## Whole-seedling proteome of the Arabidopsis thaliana snap33-1 mutant compared with wild type [1-262 of 524]

Whole 12-day-old Arabidopsis thaliana seedlings of the snap33-1 mutant and the wild type were compared. SNAP33 is a plasma membrane SNARE protein that helps secretory vesicles fuse with the plasma membrane, and it contributes to delivering antimicrobial cargo to the cell surface. Plants lacking it are dwarfed and develop spontaneous necrotic lesions and hydrogen peroxide accumulation, behaving as autoimmune mutants. Salicylic acid signalling is thought to be the main driver of this phenotype.

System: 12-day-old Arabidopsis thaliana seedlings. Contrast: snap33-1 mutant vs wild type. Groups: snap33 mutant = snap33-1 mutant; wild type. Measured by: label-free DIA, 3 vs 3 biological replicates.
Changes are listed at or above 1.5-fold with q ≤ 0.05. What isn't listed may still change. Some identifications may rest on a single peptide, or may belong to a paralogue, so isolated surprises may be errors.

Of 8598 proteins compared, 383 were higher and 141 lower in “snap33 mutant” than in “wild type”.

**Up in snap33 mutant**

| gene name | protein id | protein name | fold | consistent replicates |
| --- | --- | --- | --- | --- |
| At2g14610 | P33154 | Pathogenesis-related protein 1 | 700-fold | 3/3 |
| BG2 | P33157 | Glucan endo-1,3-beta-glucosidase, acidic isoform | 81-fold | 3/3 |
| At3g28220 | AT3G28220 | AT3g28220/T19D11_3 | 73-fold | 3/3 |
| CHI | O24603 | Endochitinase CHI | 57-fold | 3/3 |
| NHL10 | Q9SJ52 | NDR1/HIN1-like protein 10 | 55-fold | 3/3 |
| JAL5 | Q9ZU23 | Jacalin-related lectin 5 | 37-fold | 3/3 |
| FOX2 | Q9FZC5 | Berberine bridge enzyme-like 4 | 34-fold | 3/3 |
| CYP71B15 | Q9LW27 | Bifunctional dihydrocamalexate synthase/camalexin synthase | 32-fold | 3/3 |
| MBP1 | Q9SAV0 | Myrosinase-binding protein 1 | 31-fold | 3/3 |
| PER52 | Q9FLC0 | Peroxidase 52 | 26-fold | 3/3 |
| PXG3 | O22788 | Probable peroxygenase 3 | 25-fold | 3/3 |
| BCA3 | Q9ZUC2 | Beta carbonic anhydrase 3 | 24-fold | 3/3 |
| GLP2A/GLP5A | P92999 | Germin-like protein subfamily 1 member 18 | 23-fold | 3/3 |
| XTH23 | Q38910 | Probable xyloglucan endotransglucosylase/hydrolase protein 23 | 22-fold | 3/3 |
| F-ATMBP | Q9SAV1 | Myrosinase-binding protein 2 | 21-fold | 3/3 |
| At3g14620 | AT3G14620 | Putative cytochrome P450 | 20-fold | 3/3 |
| BCB | Q07488 | Blue copper protein | 20-fold | 3/3 |
| At3g60415 | AT3G60415 | Phosphoglycerate mutase family protein | 20-fold | 3/3 |
| At1g75040 | P28493 | Pathogenesis-related protein 5 | 19-fold | 3/3 |
| At5g38900 | AT5G38900 | DSBA-like thioredoxin domain-containing protein | 19-fold | 3/3 |
| CLH1 | O22527 | Chlorophyllase-1 | 18-fold | 3/3 |
| LLP | Q9LZF5 | Lectin-like protein | 16-fold | 3/3 |
| AOC1 | Q9LS03 | Allene oxide cyclase 1, chloroplastic | 16-fold | 3/3 |
| PER54 | Q9FG34 | Peroxidase 54 | 16-fold | 3/3 |
| At1g09500 | AT1G09500 | AT1G09500 protein | 16-fold | 3/3 |
| AOC2 | Q9LS02 | Allene oxide cyclase 2, chloroplastic | 16-fold | 3/3 |
| At1g30710/At1g34575 | Q9SA86 | Berberine bridge enzyme-like 9 | 14-fold | 3/3 |
| PLP2 | O48723 | Patatin-like protein 2 | 14-fold | 3/3 |
| APY5 | Q6NQA8 | Probable apyrase 5 | 13-fold | 3/3 |
| AT3G28290.1 | AT3G28290.1 |  | 13-fold | 3/3 |
| At4g17470 | AT4G17470 | Alpha/beta-Hydrolases superfamily protein | 12-fold | 3/3 |
| At1g02370 | Q9FZ24 | Pentatricopeptide repeat-containing protein At1g02370, mitochondrial | 12-fold | 3/3 |
| MVP1 | Q7XA74 | Inactive GDSL esterase/lipase-like protein 25 | 12-fold | 3/3 |
| FLOT1 | Q501E6 | Flotillin-like protein 1 | 12-fold | 3/3 |
| CML10 | P30187 | Calmodulin-like protein 10 | 12-fold | 3/3 |
| At1g54020 | Q9C5N8 | GDSL esterase/lipase At1g54020 | 11-fold | 3/3 |
| At2g34810 | O64745 | Berberine bridge enzyme-like 16 | 11-fold | 3/3 |
| EGC2 | Q9ZV52 | EG45-like domain containing protein 2 | 11-fold | 3/3 |
| GSTF6 | P42760 | Glutathione S-transferase F6 | 10-fold | 3/3 |
| At1g52590 | Q9SSR1 | DCC family protein At1g52590, chloroplastic | 10-fold | 3/3 |
| SSL7 | Q9SD04 | Protein STRICTOSIDINE SYNTHASE-LIKE 7 | 9.5-fold | 3/3 |
| LECRK41 | O80939 | L-type lectin-domain containing receptor kinase IV.1 | 9.5-fold | 3/3 |
| DLO1 | Q9ZSA8 | Protein DMR6-LIKE OXYGENASE 1 | 9.3-fold | 3/3 |
| PGIP2 | Q9M5J8 | Polygalacturonase inhibitor 2 | 9-fold | 3/3 |
| At1g32260 | AT1G32260 | Uncharacterized protein | 8.9-fold | 3/3 |
| SAR1B | Q01474 | Small COPII coat GTPase SAR1B | 8.4-fold | 3/3 |
| BGLU18 | Q9SE50 | Beta-D-glucopyranosyl abscisate beta-glucosidase | 8.4-fold | 3/3 |
| CYP71B23 | Q9LTM0 | Cytochrome P450 71B23 | 8.2-fold | 3/3 |
| PMEI12 | Q9FJR5 | Pectinesterase inhibitor 12 | 8-fold | 3/3 |
| MES9 | O23171 | Methylesterase 9 | 8-fold | 3/3 |
| GLL23 | Q8W4H8 | Inactive GDSL esterase/lipase-like protein 23 | 7.8-fold | 3/3 |
| At3g51660 | AT3G51660 | LS1-like protein | 7.8-fold | 3/3 |
| JOX2 | Q9FFF6 | Jasmonate-induced oxygenase 2 | 7.7-fold | 3/3 |
| At2g18690 | AT2G18690 | Transmembrane protein | 7.3-fold | 3/3 |
| UGT86A1 | Q9SJL0 | UDP-glycosyltransferase 86A1 | 7.3-fold | 3/3 |
| SARD4 | Q9FLY0 | Protein SAR DEFICIENT 4 | 7.2-fold | 3/3 |
| At4g01700 | AT4G01700 | Glycoside hydrolase family 19 catalytic domain-containing protein | 7.2-fold | 3/3 |
| JAL23 | O80948 | Jacalin-related lectin 23 | 7-fold | 3/3 |
| At1g33030 | AT1G33030 | O-methyltransferase family protein | 7-fold | 3/3 |
| TAT3 | Q9SK47 | Probable aminotransferase TAT3 | 6.9-fold | 3/3 |
| A3G2XYLT | Q9LVW3 | Anthocyanidin 3-O-glucoside 2'''-O-xylosyltransferase | 6.8-fold | 3/3 |
| At3g08860 | Q9SR86 | Alanine--glyoxylate aminotransferase 2 homolog 3, mitochondrial | 6.8-fold | 3/3 |
| HSR4 | Q8VZG2 | Protein HYPER-SENSITIVITY-RELATED 4 | 6.8-fold | 3/3 |
| RPS5A | Q9ZUT9 | Small ribosomal subunit protein uS7z | 6.8-fold | 3/3 |
| CRK8 | O65468 | Cysteine-rich receptor-like protein kinase 8 | 6.6-fold | 3/3 |
| UGT75C1 | Q0WW21 | UDP-glycosyltransferase 75C1 | 6.6-fold | 3/3 |
| At5g25930 | AT5G25930 | AT5G25930 protein | 6.6-fold | 3/3 |
| PER37 | Q9LDN9 | Peroxidase 37 | 6.5-fold | 3/3 |
| PES2 | Q9LW26 | Phytyl ester synthase 2, chloroplastic | 6.5-fold | 3/3 |
| GSTF7 | Q9SRY5 | Glutathione S-transferase F7 | 6.5-fold | 3/3 |
| SAG13 | Q9ZW18 | Senescence-associated protein 13 | 6.4-fold | 3/3 |
| GSTF2 | P46422 | Glutathione S-transferase F2 | 6.4-fold | 3/3 |
| ARGAH2 | Q9ZPF5 | Arginase 2, chloroplastic/mitochondrial | 6.4-fold | 3/3 |
| GSTF3 | Q9SLM6 | Glutathione S-transferase F3 | 6.2-fold | 3/3 |
| At5g35735 | Q9FKH6 | Cytochrome b561 and DOMON domain-containing protein At5g35735 | 6.2-fold | 3/3 |
| ChlADR2 | Q9SQR2 | NADPH-dependent aldehyde reductase 2, chloroplastic | 6.1-fold | 3/3 |
| C/VIF1 | F4HWQ8 | Cell wall / vacuolar inhibitor of fructosidase 1 | 6-fold | 3/3 |
| At1g23660 | AT1G23660 | DUF220 domain-containing protein | 5.9-fold | 3/3 |
| AT3G54150.1 | AT3G54150.1 |  | 5.9-fold | 3/3 |
| JAL11 | Q5XF82 | Jacalin-related lectin 11 | 5.9-fold | 3/3 |
| SOT15 | Q8L5A7 | Cytosolic sulfotransferase 15 | 5.9-fold | 3/3 |
| CORI3 | Q9SUR6 | Cystine lyase CORI3 | 5.8-fold | 3/3 |
| BG3 | F4J270 | Probable glucan endo-1,3-beta-glucosidase BG3 | 5.7-fold | 3/3 |
| MPT2 | Q9M2Z8 | Mitochondrial phosphate carrier protein 2, mitochondrial | 5.6-fold | 3/3 |
| GSTU10 | Q9CA57 | Glutathione S-transferase U10 | 5.6-fold | 3/3 |
| At3g28510 | Q9LH84 | AAA-ATPase At3g28510 | 5.6-fold | 3/3 |
| REP | Q8LLD4 | Rab escort protein 1 | 5.6-fold | 3/3 |
| WAK1 | Q39191 | Wall-associated receptor kinase 1 | 5.5-fold | 3/3 |
| PME12 | O48711 | Probable pectinesterase/pectinesterase inhibitor 12 | 5.4-fold | 3/3 |
| STP13 | Q94AZ2 | Sugar transport protein 13 | 5.3-fold | 3/3 |
| XTH22 | Q38857 | Xyloglucan endotransglucosylase/hydrolase protein 22 | 5.3-fold | 3/3 |
| At1g44130 | AT1G44130 | Aspartic proteinase Asp1 | 5.2-fold | 3/3 |
| At1g08940 | O04035 | Phosphoglycerate mutase-like protein AT74H | 5.1-fold | 3/3 |
| COBL8 | Q9LIB6 | COBRA-like protein 8 | 5.1-fold | 3/3 |
| At2g15220 | AT2G15220 | Plant basic secretory protein (BSP) family protein | 5.1-fold | 3/3 |
| FOX1 | Q9FZC4 | Berberine bridge enzyme-like 3 | 5-fold | 3/3 |
| FUT4 | Q9SJP2 | Probable fucosyltransferase 4 | 5-fold | 3/3 |
| AIG2A | P54121 | Protein AIG2 A | 5-fold | 3/3 |
| WAK2 | Q9LMP1 | Wall-associated receptor kinase 2 | 4.9-fold | 3/3 |
| At1g08050 | AT1G08050 | T6D22.13 | 4.9-fold | 3/3 |
| At1g65295 | AT1G65295 | Ubiquitin carboxyl-terminal hydrolase | 4.8-fold | 3/3 |
| At2g35900 | AT2G35900 | Mal d 1-associated protein | 4.8-fold | 3/3 |
| RLP23 | O48849 | Receptor like protein 23 | 4.8-fold | 3/3 |
| At1g78070 | AT1G78070 | Transducin/WD40 repeat-like superfamily protein | 4.8-fold | 3/3 |
| HEL | P43082 | Hevein-like preproprotein | 4.7-fold | 3/3 |
| ILL4 | O04373 | IAA-amino acid hydrolase ILR1-like 4 | 4.7-fold | 3/3 |
| AKR4C9 | Q0PGJ6 | NADPH-dependent aldo-keto reductase, chloroplastic | 4.7-fold | 3/3 |
| JAL35 | O04309 | Jacalin-related lectin 35 | 4.7-fold | 3/3 |
| At4g00300 | AT4G00300 | Malectin-like domain-containing protein | 4.7-fold | 3/3 |
| At4g02360 | AT4G02360 | T14P8.17 | 4.7-fold | 3/3 |
| RLK7 | F4I2N7 | Receptor-like protein kinase 7 | 4.7-fold | 3/3 |
| GSTU4 | Q9ZW27 | Glutathione S-transferase U4 | 4.6-fold | 3/3 |
| SCAR2 | Q5XPJ9 | Protein SCAR2 | 4.5-fold | 3/3 |
| LRK10L-1.4 | F4HQ17 | LEAF RUST 10 DISEASE-RESISTANCE LOCUS RECEPTOR-LIKE PROTEIN KINASE-like 1.4 | 4.5-fold | 3/3 |
| VSP2 | O82122 | Vegetative storage protein 2 | 4.5-fold | 3/3 |
| LYK4 | O64825 | LysM domain receptor-like kinase 4 | 4.4-fold | 3/3 |
| BGLU46 | O80690 | Beta-glucosidase 46 | 4.4-fold | 3/3 |
| SSL5 | Q9CAZ7 | Protein STRICTOSIDINE SYNTHASE-LIKE 5 | 4.4-fold | 3/3 |
| SOBIR1 | Q9SKB2 | Leucine-rich repeat receptor-like serine/threonine/tyrosine-protein kinase SOBIR1 | 4.3-fold | 3/3 |
| APY3 | Q9XI62 | Probable apyrase 3 | 4.2-fold | 3/3 |
| PER33 | P24101 | Peroxidase 33 | 4.2-fold | 3/3 |
| PME17 | O22149 | Probable pectinesterase/pectinesterase inhibitor 17 | 4.2-fold | 3/3 |
| NHL3 | Q9FNH6 | NDR1/HIN1-like protein 3 | 4.2-fold | 3/3 |
| CYP82C4 | Q9SZ46 | Xanthotoxin 5-hydroxylase CYP82C4 | 4.1-fold | 3/3 |
| NUDT7 | Q9SU14 | Nudix hydrolase 7 | 4-fold | 3/3 |
| RPP13L4 | Q38834 | Disease resistance RPP13-like protein 4 | 4-fold | 3/3 |
| CRK11 | Q9ZP16 | Cysteine-rich receptor-like protein kinase 11 | 4-fold | 3/3 |
| At4g34480 | Q9M069 | Glucan endo-1,3-beta-glucosidase 7 | 4-fold | 3/3 |
| AT2G29720.1 | AT2G29720.1 |  | 3.9-fold | 3/3 |
| GGT3 | Q9M0G0 | Glutathione hydrolase 3 | 3.9-fold | 3/3 |
| SAG101 | Q4F883 | Senescence-associated carboxylesterase 101 | 3.9-fold | 3/3 |

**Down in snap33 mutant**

| gene | accession | protein | fold | consistent replicates |
| --- | --- | --- | --- | --- |
| PURU2 | F4JP46 | Formyltetrahydrofolate deformylase 2, mitochondrial | 330-fold | 3/3 |
| LTPG16 | Q94AX3 | Non-specific lipid transfer protein GPI-anchored 16 | 50-fold | 3/3 |
| NSI | Q7X9V3 | GCN5-related N-acetyltransferase 2, chloroplastic | 12-fold | 3/3 |
| SECE1 | O23342 | Preprotein translocase subunit SECE1 | 9.9-fold | 3/3 |
| NFYC1/NFYC4 | Q9SMP0 | Nuclear transcription factor Y subunit C-1 | 9.4-fold | 3/3 |
| WSD7 | Q94CK0 | Wax ester synthase/diacylglycerol acyltransferase 7 | 6.8-fold | 3/3 |
| XTH17 | O80803 | Probable xyloglucan endotransglucosylase/hydrolase protein 17 | 6.4-fold | 3/3 |
| BAT1 | Q9SZ58 | Brassinosteroid-related acyltransferase 1 | 6.3-fold | 3/3 |
| CRK25 | Q9M0X5 | Cysteine-rich receptor-like protein kinase 25 | 6-fold | 3/3 |
| At3g02060 | F4JFJ3 | ATP-dependent DNA helicase At3g02060, chloroplastic | 5.9-fold | 3/3 |
| LTPG28 | Q1G3I0 | Non-specific lipid transfer protein GPI-anchored 28 | 5.5-fold | 3/3 |
| RL2 | Q9SIJ5 | Protein RADIALIS-like 2 | 5.4-fold | 3/3 |
| REC3 | F4HZK4 | Protein REDUCED CHLOROPLAST COVERAGE 3 | 5.3-fold | 3/3 |
| HAC1 | Q8RUD6 | Protein HIGH ARSENIC CONTENT 1, mitochondrial | 4.4-fold | 3/3 |
| BXL1 | Q9FGY1 | Beta-D-xylosidase 1 | 4.3-fold | 3/3 |
| At5g17840 | AT5G17840 | (thale cress) hypothetical protein | 4-fold | 3/3 |
| TIM13 | Q9XH48 | Mitochondrial import inner membrane translocase subunit TIM13 | 3.9-fold | 3/3 |
| TIM8 | Q9XGY4 | Mitochondrial import inner membrane translocase subunit TIM8 | 3.9-fold | 3/3 |
| At5g02160 | AT5G02160 | (thale cress) hypothetical protein | 3.5-fold | 3/3 |
| AT1G28530.1 | AT1G28530.1 |  | 3.4-fold | 3/3 |
| CYS1 | Q945Q1 | Cysteine proteinase inhibitor 1 | 3.4-fold | 3/3 |
| OCP3 | Q8H0V5 | Protein OVEREXPRESSOR OF CATIONIC PEROXIDASE 3 | 3.3-fold | 3/3 |
| At4g17610 | AT4G17610 | tRNA (guanosine(18)-2'-O)-methyltransferase TARBP1 | 3.2-fold | 3/3 |
| LTD | Q8VY88 | Protein LHCP TRANSLOCATION DEFECT | 3.2-fold | 3/3 |
| DRM1 | B9DGG8 | Dormancy-associated protein 1 | 3.1-fold | 3/3 |
| AHASS1 | Q93YZ7 | Acetolactate synthase small subunit 1, chloroplastic | 3-fold | 3/3 |
| AT5G43140.1 | AT5G43140.1 |  | 3-fold | 3/3 |
| FER1 | Q39101 | Ferritin-1, chloroplastic | 2.9-fold | 3/3 |
| AT4G00080.1 | AT4G00080.1 |  | 2.9-fold | 3/3 |
| RFS6 | Q8RX87 | Probable galactinol--sucrose galactosyltransferase 6 | 2.8-fold | 3/3 |
| HO2 | O48722 | Probable inactive heme oxygenase 2, chloroplastic | 2.7-fold | 3/3 |
| GLN2 | Q43127 | Glutamine synthetase, chloroplastic/mitochondrial | 2.7-fold | 3/3 |
| At2g37400 | AT2G37400 | Uncharacterized protein | 2.7-fold | 3/3 |
| NIA1 | P11832 | Nitrate reductase [NADH] 1 | 2.6-fold | 3/3 |
| CEP2 | Q9STL4 | KDEL-tailed cysteine endopeptidase CEP2 | 2.5-fold | 3/3 |
| At4g15390 | AT4G15390 | HSR201 like protein | 2.5-fold | 3/3 |
| SVR1 | Q8L960 | Putative ribosomal large subunit pseudouridine synthase SVR1, chloroplastic | 2.5-fold | 3/3 |
| THIC | O82392 | Phosphomethylpyrimidine synthase, chloroplastic | 2.5-fold | 3/3 |
| HSBP | Q8GW48 | Heat shock factor-binding protein | 2.5-fold | 3/3 |
| XTH20 | Q9FI31 | Xyloglucan endotransglucosylase/hydrolase protein 20 | 2.4-fold | 3/3 |
| LTPG6 | F4I082 | Non-specific lipid transfer protein GPI-anchored 6 | 2.4-fold | 3/3 |
| At5g14120 | AT5G14120 | (thale cress) hypothetical protein | 2.4-fold | 3/3 |
| TIM10 | Q9ZW33 | Mitochondrial import inner membrane translocase subunit TIM10 | 2.3-fold | 3/3 |
| DGR1 | Q9SSB7 | Protein DUF642 L-GALACTONO-1,4-LACTONE-RESPONSIVE GENE 1 | 2.3-fold | 3/3 |
| LAC3 | Q56YT0 | Laccase-3 | 2.3-fold | 3/3 |
| CCaP3 | Q9LX34 | Cytosolic calcium-binding protein 3 | 2.3-fold | 3/3 |
| TGG4 | Q8GRX1 | Myrosinase 4 | 2.3-fold | 3/3 |
| DRMH1 | P93017 | Dormancy-associated protein homolog 1 | 2.2-fold | 3/3 |
| SNAP33 | Q9S7P9 | SNAP25 homologous protein SNAP33 | 2.2-fold | 3/3 |
| At3g09250 | AT3G09250 | Nuclear transport factor 2 (NTF2) family protein | 2.2-fold | 3/3 |
| FER3 | Q9LYN2 | Ferritin-3, chloroplastic | 2.1-fold | 3/3 |
| GULLO3 | Q9LYD8 | L-gulonolactone oxidase 3 | 2.1-fold | 3/3 |
| AT4G37160.1 | AT4G37160.1 |  | 2.1-fold | 3/3 |
| ZIP2 | Q9LTH9 | Zinc transporter 2 | 2.1-fold | 3/3 |
| HEMA1 | P42804 | Glutamyl-tRNA reductase 1, chloroplastic | 2.1-fold | 3/3 |
| At2g25355 | AT2G25355 | Ribosomal RNA-processing protein 40 | 2.1-fold | 3/3 |
| rps15 | P56805 | Small ribosomal subunit protein uS15c | 2.1-fold | 3/3 |
| WIN1 | Q9M8M7 | Acetylornithine aminotransferase, chloroplastic/mitochondrial | 2-fold | 3/3 |
| UEV1B | Q9CAB6 | Ubiquitin-conjugating enzyme E2 variant 1B | 2-fold | 3/3 |
| TIM9 | Q9XGX9 | Mitochondrial import inner membrane translocase subunit TIM9 | 2-fold | 3/3 |
| PER45 | Q96522 | Peroxidase 45 | 2-fold | 3/3 |
| RFNR2 | Q9S9P8 | Ferredoxin--NADP reductase, root isozyme 2, chloroplastic | 2-fold | 3/3 |
| QCR6-1 | Q0WWE3 | Cytochrome b-c1 complex subunit 6-1, mitochondrial | 2-fold | 3/3 |
| DGR2 | Q94F20 | Protein DUF642 L-GALACTONO-1,4-LACTONE-RESPONSIVE GENE 2 | 2-fold | 3/3 |
| At5g14150 | AT5G14150 | DUF642 domain-containing protein | 2-fold | 3/3 |
| LCY1 | Q38933 | Lycopene beta cyclase, chloroplastic | 2-fold | 3/3 |
| At3g03070 | Q9M9M6 | NADH dehydrogenase [ubiquinone] iron-sulfur protein 6, mitochondrial | 2-fold | 3/3 |
| FD3 | Q9ZQG8 | Ferredoxin-3, chloroplastic | 1.9-fold | 3/3 |
| AT5G07810.1 | AT5G07810.1 |  | 1.9-fold | 3/3 |
| BGAL1 | Q9SCW1 | Beta-galactosidase 1 | 1.9-fold | 3/3 |
| FBA5 | O65581 | Fructose-bisphosphate aldolase 5, cytosolic | 1.9-fold | 3/3 |
| TEB | O22940 | Protein TEEBE | 1.9-fold | 3/3 |
| CCaP1 | Q9SXE9 | Cytosolic calcium-binding protein 1 | 1.9-fold | 3/3 |
| RPT4A | Q9SEI3 | 26S proteasome regulatory subunit 10B homolog A | 1.9-fold | 3/3 |
| At4g02290 | O81416 | Endoglucanase 17 | 1.9-fold | 3/3 |
| TIP2-1 | Q41951 | Aquaporin TIP2-1 | 1.9-fold | 3/3 |
| psbF | P62095 | Cytochrome b559 subunit beta | 1.9-fold | 3/3 |
| At5g14910 | AT5G14910 | AT5g14910/F2G14_30 | 1.9-fold | 3/3 |
| At5g44550 | Q9FI10 | CASP-like protein 1B1 | 1.9-fold | 3/3 |
| PER57 | Q43729 | Peroxidase 57 | 1.9-fold | 3/3 |
| At1g22440 | Q9SK87 | Alcohol dehydrogenase-like 2 | 1.9-fold | 3/3 |
| ACP4 | Q9SW21 | Acyl carrier protein 4, chloroplastic | 1.8-fold | 3/3 |
| At1g13930 | Q9XI93 | Nodulin-related protein 2 | 1.8-fold | 3/3 |
| AT5G42070.1 | AT5G42070.1 |  | 1.8-fold | 3/3 |
| At2g16760 | AT2G16760 | Calcium-dependent phosphotriesterase superfamily protein | 1.8-fold | 3/3 |
| SDR4 | F4J2Z7 | Short-chain dehydrogenase reductase 4 | 1.8-fold | 3/3 |
| MEE40 | Q9LFF1 | Pentatricopeptide repeat-containing protein At3g53700, chloroplastic | 1.8-fold | 3/3 |
| PSBT | Q39195 | Photosystem II 5 kDa protein, chloroplastic | 1.8-fold | 3/3 |
| At5g57170 | AT5G57170 | L-dopachrome isomerase | 1.8-fold | 3/3 |
| XYLA | Q9FKK7 | Xylose isomerase | 1.8-fold | 3/3 |
| LTPG31 | Q8VYI9 | Non-specific lipid transfer protein GPI-anchored 31 | 1.8-fold | 3/3 |
| G6PD3 | Q8L743 | Glucose-6-phosphate 1-dehydrogenase 3, chloroplastic | 1.8-fold | 3/3 |
| PATL2 | Q56ZI2 | Patellin-2 | 1.8-fold | 3/3 |
| petD | P56774 | Cytochrome b6-f complex subunit 4 | 1.8-fold | 3/3 |
| AT5G17170.1 | AT5G17170.1 |  | 1.7-fold | 3/3 |
| SMT3 | Q94JS4 | 24-methylenesterol C-methyltransferase 3 | 1.7-fold | 3/3 |
| CASP1 | Q9SIH4 | Casparian strip membrane protein 1 | 1.7-fold | 3/3 |
| MSR1 | Q9LU40 | Protein MANNAN SYNTHESIS-RELATED 1 | 1.7-fold | 3/3 |
| LTPG1 | Q9C7F7 | Non-specific lipid transfer protein GPI-anchored 1 | 1.7-fold | 3/3 |
| PPC3 | Q84VW9 | Phosphoenolpyruvate carboxylase 3 | 1.7-fold | 3/3 |
| At1g63660 | AT1G63660 | GMP synthase [glutamine-hydrolyzing] | 1.7-fold | 3/3 |
| At2g01870 | AT2G01870 | At2g01870 | 1.7-fold | 3/3 |
| At4g24130 | AT4G24130 | (thale cress) hypothetical protein | 1.7-fold | 3/3 |
| rps14 | P56804 | Small ribosomal subunit protein uS14c | 1.7-fold | 3/3 |
| ABCI8 | Q9ZS97 | Iron-sulfur cluster assembly SufBD family protein ABCI8, chloroplastic | 1.7-fold | 3/3 |
| GLU1 | Q9ZNZ7 | Ferredoxin-dependent glutamate synthase 1, chloroplastic/mitochondrial | 1.7-fold | 3/3 |
| EMB86 | Q9FFC7 | Alanine--tRNA ligase, chloroplastic/mitochondrial | 1.6-fold | 3/3 |
| At1g18980 | Q9LMC9 | Germin-like protein subfamily T member 2 | 1.6-fold | 3/3 |
| SWEET12 | O82587 | Bidirectional sugar transporter SWEET12 | 1.6-fold | 3/3 |
| At4g28940 | AT4G28940 | Phosphorylase superfamily protein | 1.6-fold | 3/3 |
| RPSaB | Q8H173 | Small ribosomal subunit protein uS2y | 1.6-fold | 3/3 |
| GAPCP1 | Q9SAJ6 | Glyceraldehyde-3-phosphate dehydrogenase GAPCP1, chloroplastic | 1.6-fold | 3/3 |
| At5g46580 | Q9LS25 | Pentatricopeptide repeat-containing protein At5g46580, chloroplastic | 1.6-fold | 3/3 |
| At1g68590 | Q9SX22 | Small ribosomal subunit protein cS23z | 1.6-fold | 3/3 |
| PIP1-5 | Q8LAA6 | Probable aquaporin PIP1-5 | 1.6-fold | 3/3 |
| At3g04650 | AT3G04650 | AT3g04650/F7O18_13 | 1.6-fold | 3/3 |
| PGMP | Q9SCY0 | Phosphoglucomutase, chloroplastic | 1.6-fold | 3/3 |
| SWEET11 | Q9SMM5 | Bidirectional sugar transporter SWEET11 | 1.6-fold | 3/3 |
| At2g44310 | AT2G44310 | (thale cress) hypothetical protein | 1.6-fold | 3/3 |
| CCT2 | Q940P8 | T-complex protein 1 subunit beta | 1.6-fold | 3/3 |
| At4g28100 | Q9SUC9 | Uncharacterized GPI-anchored protein At4g28100 | 1.6-fold | 3/3 |
| LTP10 | Q9LZV9 | Non-specific lipid-transfer protein 10 | 1.6-fold | 3/3 |
| PYR1 | O49686 | Abscisic acid receptor PYR1 | 1.6-fold | 3/3 |
| ABCB19 | Q9LJX0 | ABC transporter B family member 19 | 1.6-fold | 3/3 |
| AT2G34510.1 | AT2G34510.1 |  | 1.6-fold | 3/3 |
| UGD4 | Q9FM01 | UDP-glucose 6-dehydrogenase 4 | 1.6-fold | 3/3 |
| E1-BETA-2 | O64688 | Pyruvate dehydrogenase E1 component subunit beta-3, chloroplastic | 1.6-fold | 3/3 |
| FTRA2 | Q8LBP6 | Ferredoxin-thioredoxin reductase subunit A2, chloroplastic | 1.5-fold | 3/3 |
| HEXO3 | Q8L7S6 | Beta-hexosaminidase 3 | 1.5-fold | 3/3 |
| SKS1 | Q8VXX5 | Monocopper oxidase-like protein SKS1 | 1.5-fold | 3/3 |
| PDH-E1 ALPHA | O24457 | Pyruvate dehydrogenase E1 component subunit alpha-3, chloroplastic | 1.5-fold | 3/3 |

Classic salicylic acid-responsive pathogenesis-related proteins dominate the increases: PR1, the acidic beta-1,3-glucanase BG2 and PR5. They come alongside the endochitinase CHI, camalexin synthase (CYP71B15), the peroxidases PER52 and PER54 and the jasmonate-pathway enzymes AOC1 and AOC2. Because mutant seedlings are dwarfed and carry lesions, some differences may reflect cell death and slower growth rather than the loss of SNAP33 itself.